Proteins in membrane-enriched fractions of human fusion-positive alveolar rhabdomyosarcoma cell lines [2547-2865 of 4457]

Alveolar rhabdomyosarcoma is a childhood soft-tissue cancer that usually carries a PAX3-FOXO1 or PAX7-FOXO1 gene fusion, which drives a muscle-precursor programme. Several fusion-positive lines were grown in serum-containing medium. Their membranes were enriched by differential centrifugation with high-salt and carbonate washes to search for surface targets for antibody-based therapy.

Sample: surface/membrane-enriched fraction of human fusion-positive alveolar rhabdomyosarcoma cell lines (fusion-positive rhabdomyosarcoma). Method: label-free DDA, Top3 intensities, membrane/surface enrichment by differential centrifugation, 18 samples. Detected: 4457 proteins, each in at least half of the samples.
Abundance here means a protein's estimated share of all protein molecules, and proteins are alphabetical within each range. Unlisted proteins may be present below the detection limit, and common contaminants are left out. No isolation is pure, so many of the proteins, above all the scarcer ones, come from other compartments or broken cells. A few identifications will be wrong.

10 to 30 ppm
symbol	name	usual location
ABCC4	ATP-binding cassette sub-family C member 4	basolateral cell membrane and apical cell membrane
ACOT7	Cytosolic acyl coenzyme A thioester hydrolase	cytoplasm and cytosol
ACOX1	Peroxisomal acyl-coenzyme A oxidase 1	peroxisome
ACSL1	Long-chain-fatty-acid--CoA ligase 1	mitochondrion and peroxisome
ADCY9	Adenylate cyclase type 9	cell membrane
ADD1	Alpha-adducin	cytoplasm and cytoskeleton
AFDN	Afadin	cell junction and adherens junction
AGPAT1	1-acyl-sn-glycerol-3-phosphate acyltransferase alpha	endoplasmic reticulum
ALG8	Dolichyl pyrophosphate Glc1Man9GlcNAc2 alpha-1,3-glucosyltransferase	endoplasmic reticulum
ALG9	Alpha-1,2-mannosyltransferase ALG9	endoplasmic reticulum
ALKBH5	RNA demethylase ALKBH5	nucleus
ANKRD52	Serine/threonine-protein phosphatase 6 regulatory ankyrin repeat subunit C	
AP2S1	AP-2 complex subunit sigma	cell membrane and membrane
APOL2	Apolipoprotein L2	cytoplasm
ARL3	ADP-ribosylation factor-like protein 3	Golgi and cytoplasm
ARMC8	Armadillo repeat-containing protein 8	nucleus and cytoplasm
ATP13A3	Polyamine-transporting ATPase 13A3	recycling endosome membrane and early endosome membrane
ATP5PF	ATP synthase peripheral stalk subunit F6, mitochondrial	mitochondrion
B4GALT3	Beta-1,4-galactosyltransferase 3	Golgi
B4GALT4	Beta-1,4-galactosyltransferase 4	Golgi and secreted
B4GALT7	Beta-1,4-galactosyltransferase 7	Golgi
BANF1	Barrier-to-autointegration factor	nucleus and chromosome
BAZ1B	Tyrosine-protein kinase BAZ1B	nucleus
BCAP29	B-cell receptor-associated protein 29	endoplasmic reticulum
BICD2	Protein bicaudal D homolog 2	Golgi and cytoplasm
BIN1	Myc box-dependent-interacting protein 1	nucleus and cytoplasm
BLOC1S1	Biogenesis of lysosome-related organelles complex 1 subunit 1	mitochondrion and cytoplasm
BLOC1S3	Biogenesis of lysosome-related organelles complex 1 subunit 3	cytoplasm
BRI3	Membrane protein BRI3	lysosome and cytoplasm
CACFD1	Calcium channel flower homolog	cell membrane and cytoplasmic vesicle
CAMK2G	Calcium/calmodulin-dependent protein kinase type II subunit gamma	sarcoplasmic reticulum membrane
CARM1	Histone-arginine methyltransferase CARM1	nucleus and cytoplasm
CAT	Catalase	peroxisome
CAV3	Caveolin-3	Golgi and cell membrane
CBLL1	E3 ubiquitin-protein ligase Hakai	nucleus and nucleoplasm
CCNY	Cyclin-Y	cell membrane and nucleus
CD99L2	CD99 antigen-like protein 2	cell membrane and cell junction
CDC42BPA	Serine/threonine-protein kinase MRCK alpha	cytoplasm and cell projection
CDC42EP1	Cdc42 effector protein 1	endomembrane system and cytoplasm
CDK5	Cyclin-dependent kinase 5	cytoplasm and nucleus
CEPT1	Choline/ethanolaminephosphotransferase 1	endoplasmic reticulum and nucleus
CETN2	Centrin-2	cytoplasm and cytoskeleton
CHTF18	Chromosome transmission fidelity protein 18 homolog	nucleus
CIAO2B	Cytosolic iron-sulfur assembly component 2B	nucleus and cytoplasm
CLASP2	CLIP-associating protein 2	cytoplasm and cytoskeleton
CLIC4	Chloride intracellular channel protein 4	cytoplasm and cytoskeleton
CLPB	Mitochondrial disaggregase	mitochondrion
CLPX	ATP-dependent clpX-like chaperone, mitochondrial	mitochondrion
CMTR1	Cap-specific mRNA (nucleoside-2'-O-)-methyltransferase 1	nucleus
CNOT11	CCR4-NOT transcription complex subunit 11	cytoplasm and nucleus
CNOT6L	CCR4-NOT transcription complex subunit 6-like	cytoplasm and nucleus
CNTNAP3/CNTNAP3B	Contactin-associated protein-like 3	cell membrane and secreted
COL14A1	Collagen alpha-1(XIV) chain	secreted and extracellular space
COLGALT1	Procollagen galactosyltransferase 1	endoplasmic reticulum
CRELD1	Protein disulfide isomerase CRELD1	membrane
CTTNBP2NL	CTTNBP2 N-terminal-like protein	cell projection and lamellipodium
CUL1	Cullin-1	
CUL2	Cullin-2	nucleus
DCTN5	Dynactin subunit 5	cytoplasm and cytoskeleton
DDX28	Probable ATP-dependent RNA helicase DDX28	nucleus and mitochondrion
DHX35	Probable ATP-dependent RNA helicase DHX35	
DIPK1A	Divergent protein kinase domain 1A	endoplasmic reticulum
DNAJB14	DnaJ homolog subfamily B member 14	endoplasmic reticulum and nucleus
DNASE1L1	Deoxyribonuclease-1-like 1	endoplasmic reticulum
DPY30	Protein dpy-30 homolog	nucleus and Golgi
DPYSL2	Dihydropyrimidinase-related protein 2	cytoplasm and cytosol
DUSP11	RNA/RNP complex-1-interacting phosphatase	nucleus
DYNLRB1/DYNLRB2	Dynein light chain roadblock-type 1	cytoplasm and cytoskeleton
DYNLT1	Dynein light chain Tctex-type 1	Golgi and cytoplasm
ECHDC1	Ethylmalonyl-CoA decarboxylase	cytoplasm and cytosol
EIF5A/EIF5AL1	Eukaryotic translation initiation factor 5A-1	cytoplasm and nucleus
EMC8	ER membrane protein complex subunit 8	endoplasmic reticulum
EPHA7	Ephrin type-A receptor 7	cell membrane
EPS15L1	Epidermal growth factor receptor substrate 15-like 1	cell membrane and nucleus
ERC1	ELKS/Rab6-interacting/CAST family member 1	cytoplasm and cytoskeleton
EXOC1	Exocyst complex component 1	midbody and midbody ring
EXOC2	Exocyst complex component 2	midbody and midbody ring
EXOC3	Exocyst complex component 3	cytoplasm and perinuclear region
EXOC7	Exocyst complex component 7	cytoplasm and cytosol
EXOC8	Exocyst complex component 8	cytoplasm and perinuclear region
EXOSC1	Exosome complex component CSL4	nucleus and nucleolus
FADS3	Fatty acid desaturase 3	endoplasmic reticulum
FAF1	FAS-associated factor 1	nucleus
FAM114A2	Protein FAM114A2	
FAM210A	Protein FAM210A	membrane and mitochondrion
FAM241B	Protein FAM241B	membrane
FAM8A1	Protein FAM8A1	membrane
FAM91A1	Protein FAM91A1	Golgi and cytoplasmic vesicle
FANCD2	Fanconi anemia group D2 protein	nucleus
FIS1	Mitochondrial fission 1 protein	mitochondrion and peroxisome
FRYL	Protein furry homolog-like	
GADD45GIP1	Large ribosomal subunit protein mL64	mitochondrion and nucleus
GEMIN7	Gem-associated protein 7	nucleus and nucleoplasm
GET1	Guided entry of tail-anchored proteins factor 1	endoplasmic reticulum
GGT1	Glutathione hydrolase 1 proenzyme	cell membrane
GHDC	GH3 domain-containing protein	endoplasmic reticulum and nucleus
GID8	Glucose-induced degradation protein 8 homolog	cytoplasm and nucleus
GINS2	DNA replication complex GINS protein PSF2	nucleus and chromosome
GLRX3	Glutaredoxin-3	cytoplasm and cytosol
GLS	Glutaminase kidney isoform, mitochondrial	mitochondrion and cytoplasm
GNB4	Guanine nucleotide-binding protein subunit beta-4	
GNS	N-acetylglucosamine-6-sulfatase	lysosome
GOLGB1	Golgin subfamily B member 1	Golgi
GPAT4	Glycerol-3-phosphate acyltransferase 4	endoplasmic reticulum
GPC4	Glypican-4	cell membrane and secreted
GPC6	Glypican-6	cell membrane and secreted
GPN3	GPN-loop GTPase 3	
GTF2E1	General transcription factor IIE subunit 1	nucleus
GTF3C2	General transcription factor 3C polypeptide 2	nucleus
H1-5	Histone H1.5	nucleus and chromosome
HAT1	Histone acetyltransferase type B catalytic subunit	nucleus and mitochondrion
HCCS	Holocytochrome c-type synthase	mitochondrion and membrane
HSPH1	Heat shock protein 105 kDa	cytoplasm
IGF2	Insulin-like growth factor 2	secreted
IGSF21	Immunoglobulin superfamily member 21	postsynaptic cell membrane
IL6ST	Interleukin-6 receptor subunit beta	cell membrane and secreted
ILKAP	Integrin-linked kinase-associated serine/threonine phosphatase 2C	cytoplasm
INTS1	Integrator complex subunit 1	nucleus
INTS7	Integrator complex subunit 7	nucleus and chromosome
IRF2BP1	Interferon regulatory factor 2-binding protein 1	nucleus
JAK1	Tyrosine-protein kinase JAK1	endomembrane system
KBTBD6	Kelch repeat and BTB domain-containing protein 6	cytoplasm and nucleus
KIF13B	Kinesin-like protein KIF13B	cytoplasm and cytoskeleton
KIF1A	Kinesin-like protein KIF1A	cytoplasm and cytoskeleton
KIF1B	Kinesin-like protein KIF1B	cytoplasm and cytoskeleton
KPNA4	Importin subunit alpha-3	cytoplasm and nucleus
LAMTOR2	Ragulator complex protein LAMTOR2	late endosome membrane and lysosome
LAMTOR5	Ragulator complex protein LAMTOR5	lysosome and cytoplasm
LGALS3BP	Galectin-3-binding protein	secreted and extracellular space
LIG1	DNA ligase 1	nucleus
LRRC1	Leucine-rich repeat-containing protein 1	cytoplasm and membrane
LRRC8D	Volume-regulated anion channel subunit LRRC8D	cell membrane and endoplasmic reticulum
LRRN1	Leucine-rich repeat neuronal protein 1	membrane
LSM3	U6 snRNA-associated Sm-like protein LSm3	nucleus
LSM4	U6 snRNA-associated Sm-like protein LSm4	nucleus
LTN1	E3 ubiquitin-protein ligase listerin	cytoplasm and cytosol
LZTS2	Leucine zipper putative tumor suppressor 2	cytoplasm and cytoskeleton
MACROH2A2	Core histone macro-H2A.2	nucleus and chromosome
MADD	MAP kinase-activating death domain protein	cell membrane and cytoplasm
MAN1A1	Mannosyl-oligosaccharide 1,2-alpha-mannosidase IA	Golgi
MAN2A2	Alpha-mannosidase 2x	Golgi
MARVELD1	MARVEL domain-containing protein 1	cell membrane and cytoplasm
MBLAC2	Acyl-coenzyme A thioesterase MBLAC2	endoplasmic reticulum and cell membrane
MCC	Colorectal mutant cancer protein	cell membrane and cell projection
MCM3AP	Germinal-center associated nuclear protein	nucleus and nuclear pore complex
MDN1	Midasin	nucleus and nucleolus
MED14	Mediator of RNA polymerase II transcription subunit 14	nucleus
MED16	Mediator of RNA polymerase II transcription subunit 16	nucleus
MED17	Mediator of RNA polymerase II transcription subunit 17	nucleus
MED20	Mediator of RNA polymerase II transcription subunit 20	nucleus
MED24	Mediator of RNA polymerase II transcription subunit 24	nucleus
MED27	Mediator of RNA polymerase II transcription subunit 27	nucleus
MED30	Mediator of RNA polymerase II transcription subunit 30	nucleus
MED4	Mediator of RNA polymerase II transcription subunit 4	nucleus
MED8	Mediator of RNA polymerase II transcription subunit 8	nucleus
MEX3A	RNA-binding protein MEX3A	cytoplasm and nucleus
MICALL1	MICAL-like protein 1	recycling endosome membrane and late endosome membrane
MLST8	Target of rapamycin complex subunit LST8	lysosome and cytoplasm
MMTAG2	Multiple myeloma tumor-associated protein 2	
MPC2	Mitochondrial pyruvate carrier 2	mitochondrion
MRE11	Double-strand break repair protein MRE11	nucleus and chromosome
MRPL17	Large ribosomal subunit protein bL17m	mitochondrion
MRPL18	Large ribosomal subunit protein uL18m	mitochondrion
MRPL39	Large ribosomal subunit protein mL39	mitochondrion
MRPL44	Large ribosomal subunit protein mL44	mitochondrion
MRPS15	Small ribosomal subunit protein uS15m	mitochondrion
MRPS18B	Small ribosomal subunit protein mS40	mitochondrion
MSMO1	Methylsterol monooxygenase 1	endoplasmic reticulum
MTMR6	Phosphatidylinositol-3,5-bisphosphate 3-phosphatase MTMR6	cytoplasm and endoplasmic reticulum
MTMR9	Myotubularin-related protein 9	cytoplasm and cell projection
MYL1	Myosin light chain 1/3, skeletal muscle isoform	
MYO9B	Unconventional myosin-IXb	cytoplasm and cell cortex
N4BP3	NEDD4-binding protein 3	cytoplasmic vesicle and cell projection
NEDD4L	E3 ubiquitin-protein ligase NEDD4-like	cytoplasm and Golgi
NEFL	Neurofilament light polypeptide	cell projection and axon
NHERF1	Na(+)/H(+) exchange regulatory cofactor NHE-RF1	cytoplasm and apical cell membrane
NIP7	60S ribosome subunit biogenesis protein NIP7 homolog	nucleus and nucleolus
NOLC1	Nucleolar and coiled-body phosphoprotein 1	nucleus and nucleolus
NOP9	Nucleolar protein 9	
NOTCH2	Neurogenic locus notch homolog protein 2	cell membrane and nucleus
NRBP1	Nuclear receptor-binding protein	cytoplasm and cell cortex
NT5DC2	5'-nucleotidase domain-containing protein 2	cytoplasm
NUP43	Nucleoporin Nup43	chromosome and centromere
NUP50	Nuclear pore complex protein Nup50	nucleus and nuclear pore complex
OSBPL11	Oxysterol-binding protein-related protein 11	late endosome membrane and Golgi
OXSR1	Serine/threonine-protein kinase OSR1	cytoplasm
PANX1	Pannexin-1	cell membrane and endoplasmic reticulum
PARD3	Partitioning defective 3 homolog	cytoplasm and endomembrane system
PARK7	Parkinson disease protein 7	cell membrane and cytoplasm
PBRM1	Protein polybromo-1	nucleus
PCYOX1L	Prenylcysteine oxidase 1-like	secreted
PDCL	Phosducin-like protein	cell projection and cilium
PDLIM4	PDZ and LIM domain protein 4	cytoplasm and cytoskeleton
PDXDC1	Pyridoxal-dependent decarboxylase domain-containing protein 1	
PFAS	Phosphoribosylformylglycinamidine synthase	cytoplasm
PGD	6-phosphogluconate dehydrogenase, decarboxylating	cytoplasm
PHF10	PHD finger protein 10	nucleus
PHF5A	PHD finger-like domain-containing protein 5A	nucleus
PHLDB2	Pleckstrin homology-like domain family B member 2	cytoplasm and cell cortex
PI4KA	Phosphatidylinositol 4-kinase alpha	cytoplasm and cell membrane
PIPSL	Putative PIP5K1A and PSMD4-like protein	cytoplasm
PLCG1	1-phosphatidylinositol 4,5-bisphosphate phosphodiesterase gamma-1	cell projection and lamellipodium
PLOD2	Procollagen-lysine,2-oxoglutarate 5-dioxygenase 2	rough endoplasmic reticulum membrane
PNO1	RNA-binding protein PNO1	nucleus and nucleolus
POFUT1	GDP-fucose protein O-fucosyltransferase 1	endoplasmic reticulum
POLR2H	DNA-directed RNA polymerases I, II, and III subunit RPABC3	nucleus and nucleolus
PPP1R3D	Protein phosphatase 1 regulatory subunit 3D	
PPP4R3A	Serine/threonine-protein phosphatase 4 regulatory subunit 3A	cytoplasm and cytoskeleton
PRCC	Proline-rich protein PRCC	nucleus
PRMT3	Protein arginine N-methyltransferase 3	cytoplasm and cytosol
PSEN2	Presenilin-2	endoplasmic reticulum and Golgi
PSIP1	PC4 and SFRS1-interacting protein	nucleus
QPCTL	Glutaminyl-peptide cyclotransferase-like protein	Golgi
RAB24	Ras-related protein Rab-24	cytoplasm and cytosol
RAB31	Ras-related protein Rab-31	Golgi and early endosome
RAB4A	Ras-related protein Rab-4A	membrane and cytoplasm
RANBP9	Ran-binding protein 9	cytoplasm and nucleus
RBM22	Pre-mRNA-splicing factor RBM22	nucleus and cytoplasm
RBM5	RNA-binding protein 5	nucleus
RBM7	RNA-binding protein 7	nucleus and nucleoplasm
RBX1	E3 ubiquitin-protein ligase RBX1	cytoplasm and nucleus
RCN2	Reticulocalbin-2	endoplasmic reticulum
RFT1	Man(5)GlcNAc(2)-PP-dolichol translocation protein RFT1	endoplasmic reticulum
RHOBTB3	Rho-related BTB domain-containing protein 3	Golgi
RICTOR	Rapamycin-insensitive companion of mTOR	cell membrane and endoplasmic reticulum
RINT1	RAD50-interacting protein 1	cytoplasm and endoplasmic reticulum
RIOK1	Serine/threonine-protein kinase RIO1	cytoplasm and cytosol
RMDN3	Regulator of microtubule dynamics protein 3	mitochondrion and cytoplasm
RNF2	E3 ubiquitin-protein ligase RING2	nucleus and cytoplasm
RNF40	E3 ubiquitin-protein ligase BRE1B	nucleus
ROR2	Tyrosine-protein kinase transmembrane receptor ROR2	cell membrane
RRP8	Ribosomal RNA-processing protein 8	nucleus and nucleolus
RUFY1	RUN and FYVE domain-containing protein 1	early endosome membrane
SAMD4A	Protein Smaug homolog 1	cytoplasm and cell projection
SBDS	Ribosome maturation protein SBDS	cytoplasm and nucleus
SBF1	Myotubularin-related protein 5	cytoplasm and perinuclear region
SCAF8	SR-related and CTD-associated factor 8	nucleus
SCYL2	SCY1-like protein 2	cytoplasmic vesicle and clathrin-coated vesicle
SEC61B	Protein transport protein Sec61 subunit beta	endoplasmic reticulum
SELENOS	Selenoprotein S	endoplasmic reticulum and cytoplasm
SEMA4C	Semaphorin-4C	postsynaptic density membrane and cytoplasmic vesicle
SEMA6B	Semaphorin-6B	cell membrane
SH3BP4	SH3 domain-binding protein 4	membrane and clathrin-coated pit
SH3GLB2	Endophilin-B2	cytoplasm
SKIC3	Superkiller complex protein 3	cytoplasm and nucleus
SKP2	S-phase kinase-associated protein 2	cytoplasm and nucleus
SLC11A2	Natural resistance-associated macrophage protein 2	early endosome membrane and apical cell membrane
SLC16A2	Monocarboxylate transporter 8	cell membrane and apical cell membrane
SLC1A4	Neutral amino acid transporter A	membrane and melanosome
SLC25A20	Mitochondrial carnitine/acylcarnitine carrier protein	mitochondrion
SLC2A6	Solute carrier family 2, facilitated glucose transporter member 6	lysosome
SLC30A5	Proton-coupled zinc antiporter SLC30A5	Golgi and cytoplasmic vesicle
SLC33A1	Acetyl-coenzyme A transporter 1	endoplasmic reticulum
SLC35A4	SLC35A4 upstream open reading frame protein	mitochondrion
SLC35F2	Solute carrier family 35 member F2	membrane
SLC39A6	Zinc transporter ZIP6	cell membrane and cell projection
SLU7	Pre-mRNA-splicing factor SLU7	nucleus and cytoplasm
SMC6	Structural maintenance of chromosomes protein 6	nucleus and chromosome
SNRPG/SNRPGP15	Small nuclear ribonucleoprotein G	cytoplasm and cytosol
SNX12	Sorting nexin-12	membrane
SPG7	Mitochondrial inner membrane m-AAA protease component paraplegin	mitochondrion
STIM1	Stromal interaction molecule 1	cell membrane and endoplasmic reticulum
STRN	Striatin	cytoplasm and membrane
STRN3	Striatin-3	cytoplasm and membrane
STX2	Syntaxin-2	membrane
STX3	Syntaxin-3	apical cell membrane and nucleus
SYNE3	Nesprin-3	nucleus and rough endoplasmic reticulum
TAF9	Transcription initiation factor TFIID subunit 9	nucleus
TAOK1	Serine/threonine-protein kinase TAO1	cytoplasm
TAP1	Antigen peptide transporter 1	endoplasmic reticulum
TAPBP	Tapasin	endoplasmic reticulum
TBCD	Tubulin-specific chaperone D	cell junction and tight junction
TBK1	Serine/threonine-protein kinase TBK1	cytoplasm
TCOF1	Treacle protein	nucleus and nucleolus
TECPR1	Tectonin beta-propeller repeat-containing protein 1	cytoplasmic vesicle and autophagosome membrane
THOC7	THO complex subunit 7	cytoplasm and nucleus
TIA1	Cytotoxic granule associated RNA binding protein TIA1	nucleus and cytoplasm
TIMELESS	Protein timeless homolog	nucleus and chromosome
TIMM17B	Mitochondrial import inner membrane translocase subunit Tim17-B	mitochondrion
TIMM22	Mitochondrial import inner membrane translocase subunit Tim22	mitochondrion
TJP2	Tight junction protein 2	cell junction and adherens junction
TLE5	TLE family member 5	nucleus
TMEM11	Transmembrane protein 11, mitochondrial	mitochondrion
TMEM68	DGAT1/2-independent enzyme synthesizing storage lipids	endoplasmic reticulum
TMEM70	Transmembrane protein 70, mitochondrial	mitochondrion
TMUB2	Transmembrane and ubiquitin-like domain-containing protein 2	membrane
TNPO3	Transportin-3	nucleus and cytoplasm
TPI1	Triosephosphate isomerase	cytoplasm
TPRG1L	Tumor protein p63-regulated gene 1-like protein	cytoplasmic vesicle and secretory vesicle
TPT1	Translationally-controlled tumor protein	cytoplasm
TRAPPC5	Trafficking protein particle complex subunit 5	Golgi and endoplasmic reticulum
TRIM16	Tripartite motif-containing protein 16	cytoplasm
TRIM56	E3 ubiquitin-protein ligase TRIM56	cytoplasm
TSC1	Hamartin	lysosome and cytoplasm
TSPYL1	Testis-specific Y-encoded-like protein 1	nucleus and nucleolus
UBA5	Ubiquitin-like modifier-activating enzyme 5	cytoplasm and nucleus
UBE3C	Ubiquitin-protein ligase E3C	
UBQLN2	Ubiquilin-2	cytoplasm and nucleus
UBQLN4	Ubiquilin-4	nucleus and cytoplasm
UBXN7	UBX domain-containing protein 7	nucleus
UQCRB	Cytochrome b-c1 complex subunit 7	mitochondrion
UQCRFS1/UQCRFS1P1	Cytochrome b-c1 complex subunit Rieske, mitochondrial	mitochondrion
USP14	Ubiquitin carboxyl-terminal hydrolase 14	cytoplasm and cell membrane
UTP3	Something about silencing protein 10	nucleus and nucleolus
UTP6	U3 small nucleolar RNA-associated protein 6 homolog	nucleus and nucleolus
VANGL2	Vang-like protein 2	cell membrane
VEZT	Vezatin	cell membrane and cell projection
VPS29	Vacuolar protein sorting-associated protein 29	cytoplasm and membrane
VPS33A	Vacuolar protein sorting-associated protein 33A	cytoplasmic vesicle and late endosome membrane
VPS51	Vacuolar protein sorting-associated protein 51 homolog	Golgi and recycling endosome
VPS52	Vacuolar protein sorting-associated protein 52 homolog	Golgi and endosome membrane
WASHC3	WASH complex subunit 3	early endosome
WDR81	WD repeat-containing protein 81	early endosome membrane and late endosome membrane
XPR1	Solute carrier family 53 member 1	cell membrane
XRCC1	DNA repair protein XRCC1	nucleus and chromosome
ZC3H11A	Zinc finger CCCH domain-containing protein 11A	nucleus
ZDHHC3	Palmitoyltransferase ZDHHC3	Golgi
ZMYND8	MYND-type zinc finger-containing chromatin reader ZMYND8	nucleus and chromosome
ZNRF2	E3 ubiquitin-protein ligase ZNRF2	endosome membrane and lysosome